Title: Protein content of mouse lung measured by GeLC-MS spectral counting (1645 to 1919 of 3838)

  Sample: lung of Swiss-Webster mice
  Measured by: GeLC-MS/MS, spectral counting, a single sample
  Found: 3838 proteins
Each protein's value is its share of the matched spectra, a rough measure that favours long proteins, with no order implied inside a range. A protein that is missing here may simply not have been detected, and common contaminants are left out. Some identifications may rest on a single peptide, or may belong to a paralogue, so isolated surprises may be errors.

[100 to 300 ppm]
  1300010F03Rik, Uncharacterized protein KIAA0564 homolog
  1810074P20Rik, UPF0555 protein KIAA0776
  2210010C04Rik, trypsinogen 7
  2310001A20Rik, Adipocyte plasma membrane-associated protein
  4931406C07Rik, Ester hydrolase C11orf54 homolog
  9030624J02Rik, UPF0505 protein C16orf62 homolog
  A130022J15Rik, Uncharacterized glycosyltransferase AER61
  Abca5, Cholesterol transporter ABCA5
  Acad8, Isobutyryl-CoA dehydrogenase, mitochondrial
  Adprh, ADP-ribosylhydrolase ARH1
  Agpat4, 1-acyl-sn-glycerol-3-phosphate acyltransferase delta
  Agps, Alkyldihydroxyacetonephosphate synthase, peroxisomal
  Ahnak2, similar to KIAA2019 protein
  Aip, AH receptor-interacting protein
  Ano1, Anoctamin-1
  Ap2s1, AP-2 complex subunit sigma
  Apoa1bp, Apolipoprotein A-I-binding protein
  Apoh, Beta-2-glycoprotein 1
  Arf1, ADP-ribosylation factor 1
  Arf4, ADP-ribosylation factor 4
  Arhgef10, Rho guanine nucleotide exchange factor 10
  Arhgef11, Rho guanine nucleotide exchange factor (GEF) 11
  Arl1, ADP-ribosylation factor-like protein 1
  Arl15, ADP-ribosylation factor-like protein 15
  As3mt, Arsenite methyltransferase
  Asap1, Arf-GAP with SH3 domain, ANK repeat and PH domain-containing protein 1
  Asl, Argininosuccinate lyase
  Atp11a, Phospholipid-transporting ATPase IH
  Atp1a2, Sodium/potassium-transporting ATPase subunit alpha-2
  Atp6v0d1, V-type proton ATPase subunit d 1
  Atp6v1d, V-type proton ATPase subunit D
  Atp7a, Copper-transporting ATPase 1
  B2m, Beta-2-microglobulin
  Bmpr2, Bone morphogenetic protein receptor type-2
  Bpgm, Bisphosphoglycerate mutase
  Bsg, Basigin
  C7, Complement component C7
  Camk2d, Calcium/calmodulin-dependent protein kinase type II subunit delta
  Capg, Macrophage-capping protein
  Car8, Carbonic anhydrase-related protein
  Carhsp1, Calcium-regulated heat stable protein 1
  Cask, Peripheral plasma membrane protein CASK
  Cdc37, Hsp90 co-chaperone Cdc37
  Cdgap, Cdc42 GTPase-activating protein
  Cdipt, CDP-diacylglycerol--inositol 3-phosphatidyltransferase
  Cdk5rap3, CDK5 regulatory subunit-associated protein 3
  Chmp5, Charged multivesicular body protein 5
  Ciapin1, Anamorsin
  Ckmt2, Creatine kinase S-type, mitochondrial
  Cldn5, Claudin-5
  Clic6, Chloride intracellular channel protein 6
  Coasy, Bifunctional coenzyme A synthase
  Col14a1, Collagen alpha-1(XIV) chain
  Col18a1, Collagen alpha-1(XVIII) chain
  Col1a2, Collagen alpha-2(I) chain
  Cops3, COP9 signalosome complex subunit 3
  Cops7a, COP9 signalosome complex subunit 7a
  Copz1, Coatomer subunit zeta-1
  Cox6c, Cytochrome c oxidase subunit 6C
  Cpd, Carboxypeptidase D
  Cpne1, Copine-1
  Csrp3, Cysteine and glycine-rich protein 3
  Ctdp1, RNA polymerase II subunit A C-terminal domain phosphatase
  Ctrb1, Chymotrypsinogen B
  Ctss, Cathepsin S
  Cul4a, Cullin-4A
  Cyp2b10, Cytochrome P450 2B10
  D030074E01Rik, MKIAA1012 protein
  Ddt, D-dopachrome decarboxylase
  Dhrs1, Dehydrogenase/reductase SDR family member 1
  Dhx36, ATP-dependent DNA/RNA helicase DHX36
  Dip2b, Disco-interacting protein 2 homolog B
  Dnaja1, DnaJ homolog subfamily A member 1
  Dnajb11, DnaJ homolog subfamily B member 11
  Dnm3, Dynamin-3
  Dpm1, Dolichol-phosphate mannosyltransferase subunit 1
  Eif3k, Eukaryotic translation initiation factor 3 subunit K
  Eif4b, Eukaryotic translation initiation factor 4B
  Eif4e, Eukaryotic translation initiation factor 4E
  Eif6, Eukaryotic translation initiation factor 6
  Elmo2, Engulfment and cell motility protein 2
  Elovl1, Very long chain fatty acid elongase 1
  Ep300, Histone acetyltransferase p300
  Epn1, Epsin-1
  Epn2, Epsin-2
  Etf1, Eukaryotic peptide chain release factor subunit 1
  Evpl, Envoplakin
  Exoc7, Exocyst complex component 7
  Exoc8, Exocyst complex component 8
  Fabp4, Fatty acid-binding protein, adipocyte
  Fam176b, Protein FAM176B
  Fam82a1, Regulator of microtubule dynamics protein 2
  Fbn1, Fibrillin-1
  Fgf1, Fibroblast growth factor 1
  Fry, Protein furry homolog
  Fuk, L-fucose kinase
  Gak, Cyclin-G-associated kinase
  Gbp1, Guanylate-binding protein 1
  Gclm, Glutamate--cysteine ligase regulatory subunit
  Gde1, Glycerophosphodiester phosphodiesterase 1
  Gga1, ADP-ribosylation factor-binding protein GGA1
  Git2, ARF GTPase-activating protein GIT2
  Gltp, Glycolipid transfer protein
  Glul, Glutamine synthetase
  Gm10159, 40S ribosomal protein S13
  Gm11230, similar to ribosomal protein
  Gm4963, similar to ribosomal protein S25
  Gm5462, similar to 40S ribosomal protein S12
  Gm6109, similar to ribosomal protein L30
  Gm6654, similar to ribosomal protein S26
  Gm9781, Eukaryotic translation initiation factor 3 subunit J
  Gm9835, similar to Chain A, Crystal Structure Of Glia Maturation Factor-Gamma (Gmfg) From Mus Musculus At 1.50 A Resolution
  Gm9846, 40S ribosomal protein S27
  Gmppb, Mannose-1-phosphate guanylyltransferase catalytic subunit beta
  Gnpda1, Glucosamine-6-phosphate deaminase 1
  Gorasp2, Golgi reassembly-stacking protein 2
  Gpd1l, Glycerol-3-phosphate dehydrogenase 1-like protein
  Gpr116, MKIAA0758 protein
  Gripap1, GRIP1-associated protein 1
  Gtpbp1, GTP-binding protein 1
  Hagh, Hydroxyacylglutathione hydrolase, mitochondrial
  Hdhd3, Haloacid dehalogenase-like hydrolase domain-containing protein 3
  Herc1, hect (homologous to the E6-AP (UBE3A) carboxyl terminus) domain and RCC1 (CHC1)-like domain (RLD) 1
  Hgs, Hepatocyte growth factor-regulated tyrosine kinase substrate
  Hmgb3, High mobility group protein B3
  Hpcal1, Hippocalcin-like protein 1
  Hspa2, Heat shock-related 70 kDa protein 2
  Idi1, Isopentenyl-diphosphate Delta-isomerase 1
  Ifi30, Gamma-interferon-inducible lysosomal thiol reductase
  Ifi35, Interferon-induced 35 kDa protein homolog
  Ikbkap, Elongator complex protein 1
  Inppl1, Phosphatidylinositol 3,4,5-trisphosphate 5-phosphatase 2
  IPI00113617, 23 kDa protein
  Ipo4, Importin-4
  Isoc2a, Isochorismatase domain-containing protein 2A
  Itga2b, Integrin alpha-IIb
  Itga9, Integrin alpha-9
  Itgam, Integrin alpha-M
  Itgax, Integrin alpha-X
  Itgb6, Integrin beta-6
  Itm2b, Integral membrane protein 2B
  Itpr2, Inositol 1,4,5-trisphosphate-gated calcium channel ITPR2
  Kank3, KN motif and ankyrin repeat domain-containing protein 3
  Kif1b, Kinesin-like protein KIF1B
  Klraq1, KLRAQ motif-containing protein 1
  Krt7, Keratin, type II cytoskeletal 7
  Lamp2, Lysosome-associated membrane glycoprotein 2
  Lancl1, Glutathione S-transferase LANCL1
  LOC100044874, MCG129835, isoform CRA_b
  LOC100047658, Eukaryotic translation initiation factor 5
  Lrp4, Low-density lipoprotein receptor-related protein 4
  Lrrc47, Leucine-rich repeat-containing protein 47
  Lypla2, Acyl-protein thioesterase 2
  Maged2
  Magohb, Protein mago nashi homolog 2
  Map2k2, Dual specificity mitogen-activated protein kinase kinase 2
  Mat2b, Methionine adenosyltransferase 2 subunit beta
  Mcc, mutated in colorectal cancers isoform 1
  Mcm6, DNA replication licensing factor MCM6
  Mcts2, Malignant T-cell-amplified sequence 2
  Memo1, Protein MEMO1
  Mesdc2, Mesoderm development candidate 2
  Mgea5, Bifunctional protein NCOAT
  Mospd2, Motile sperm domain-containing protein 2
  Mpi, Mannose-6-phosphate isomerase
  Mpp5, MAGUK p55 subfamily member 5
  Msra, Mitochondrial peptide methionine sulfoxide reductase
  Mthfd1l, Monofunctional C1-tetrahydrofolate synthase, mitochondrial
  Myo1d, Unconventional myosin-Id
  Nae1, NEDD8-activating enzyme E1 regulatory subunit
  Nbea, Neurobeachin
  Nbeal2, Neurobeachin-like protein 2
  Ndrg2, Protein NDRG2
  Ndufa4, Cytochrome c oxidase subunit NDUFA4
  Ndufa5, NADH dehydrogenase [ubiquinone] 1 alpha subcomplex subunit 5
  Ndufa8, NADH dehydrogenase [ubiquinone] 1 alpha subcomplex subunit 8
  Ndufv3, NADH dehydrogenase [ubiquinone] flavoprotein 3, mitochondrial
  Necap2, Adaptin ear-binding coat-associated protein 2
  Nek9, Serine/threonine-protein kinase Nek9
  Ngp, Neutrophilic granule protein
  Nlrx1, NLR family member X1
  Nmt1, Glycylpeptide N-tetradecanoyltransferase 1
  Nol3, Nucleolar protein 3
  Nr3c1, Glucocorticoid receptor
  Nsdhl, Sterol-4-alpha-carboxylate 3-dehydrogenase, decarboxylating
  Nub1, NEDD8 ultimate buster 1
  Nup133, Nuclear pore complex protein Nup133
  Nup214, Nuclear pore complex protein Nup214
  Ogn, Mimecan
  Ogt, UDP-N-acetylglucosamine--peptide N-acetylglucosaminyltransferase 110 kDa subunit
  Pabpc2, poly A binding protein, cytoplasmic 2
  Palmd, Palmdelphin
  Parp14, Protein mono-ADP-ribosyltransferase PARP14
  Pik3r1, Phosphatidylinositol 3-kinase regulatory subunit alpha
  Pitpnm2, Membrane-associated phosphatidylinositol transfer protein 2
  Plekho2, Pleckstrin homology domain-containing family O member 2
  Pmm2, Phosphomannomutase 2
  Ppm1g, Protein phosphatase 1G
  Ppp2r5a, Serine/threonine-protein phosphatase 2A 56 kDa regulatory subunit alpha isoform
  Ppt1, Palmitoyl-protein thioesterase 1
  Prdx4, Peroxiredoxin-4
  Prkar1a, cAMP-dependent protein kinase type I-alpha regulatory subunit
  Prkar2b, cAMP-dependent protein kinase type II-beta regulatory subunit
  Prkca, Protein kinase C alpha type
  Prkdc, DNA-dependent protein kinase catalytic subunit
  Prmt5, Protein arginine N-methyltransferase 5
  Prrc1, Protein PRRC1
  Psap, Prosaposin
  Psat1, Phosphoserine aminotransferase
  Psmb10, Proteasome subunit beta type-10
  Psmd8, 26S proteasome non-ATPase regulatory subunit 8
  Psme3, Proteasome activator complex subunit 3
  Ptpn9, Tyrosine-protein phosphatase non-receptor type 9
  Ptrh2, Peptidyl-tRNA hydrolase 2, mitochondrial
  Rab12, Ras-related protein Rab-12
  Rab22a, Ras-related protein Rab-22A
  Rab9, Ras-related protein Rab-9A
  Rad23a, UV excision repair protein RAD23 homolog A
  Ranbp1, Ran-specific GTPase-activating protein
  Rap1gds1, Rap1 GTPase-GDP dissociation stimulator 1
  Rap2b, Ras-related protein Rap-2b
  Raph1, similar to RAPH1 protein
  Rbm3, RNA-binding protein 3
  Rbp4, Retinol-binding protein 4
  Rcc2, Protein RCC2
  Rin3, Ras and Rab interactor 3
  Rod1, Regulator of differentiation 1
  Rpl26, Large ribosomal subunit protein uL24
  Rps20, Small ribosomal subunit protein uS10
  Rps24, Small ribosomal subunit protein eS24
  Rrm1, Ribonucleoside-diphosphate reductase large subunit
  Rtn2, Reticulon-2
  Ruvbl1, RuvB-like 1
  S100a9, Protein S100-A9
  Sec11a, Signal peptidase complex catalytic subunit SEC11A
  Sec13, Protein SEC13 homolog
  Sept6, Septin-6
  Serbp1, SERPINE1 mRNA-binding protein 1
  Serpind1, Heparin cofactor 2
  Sfn, 14-3-3 protein sigma
  Sfxn1, Sideroflexin-1
  Sfxn3, Sideroflexin-3
  Slc25a13, Electrogenic aspartate/glutamate antiporter SLC25A13, mitochondrial
  Slc34a2, Sodium-dependent phosphate transport protein 2B
  Snx5, Sorting nexin-5
  Src, Proto-oncogene tyrosine-protein kinase Src
  Srprb, Signal recognition particle receptor subunit beta
  Stam, Signal transducing adapter molecule 1
  Stoml2, Stomatin-like protein 2, mitochondrial
  Sub1, Activated RNA polymerase II transcriptional coactivator p15
  Supt6h, Transcription elongation factor SPT6
  Taok1, Serine/threonine-protein kinase TAO1
  Tap2, Antigen peptide transporter 2
  Tbc1d2b, TBC1 domain family member 2B
  Tbcb, Tubulin-folding cofactor B
  Tcerg1, Transcription elongation regulator 1
  Tenc1, Tensin-like C1 domain-containing phosphatase
  Thada, tRNA (32-2'-O)-methyltransferase regulator THADA
  Timm50, Mitochondrial import inner membrane translocase subunit TIM50
  Tollip, Toll-interacting protein
  Tom1, Target of Myb1 membrane trafficking protein
  Tppp, Tubulin polymerization-promoting protein
  Trappc3, Trafficking protein particle complex subunit 3
  Tsfm, Elongation factor Ts, mitochondrial
  Txndc12, Thioredoxin domain-containing protein 12
  Txndc5, Thioredoxin domain-containing protein 5
  Uap1l1, UDP-N-acetylhexosamine pyrophosphorylase-like protein 1
  Uba3, NEDD8-activating enzyme E1 catalytic subunit
  Ubxn1, UBX domain-containing protein 1
  Ufc1, Ubiquitin-fold modifier-conjugating enzyme 1
  Usp19, Ubiquitin carboxyl-terminal hydrolase 19
  Vbp1, Prefoldin subunit 3
  Vps16, Vacuolar protein sorting-associated protein 16 homolog
  Vps26b, Vacuolar protein sorting-associated protein 26B
  Xpot, Exportin-T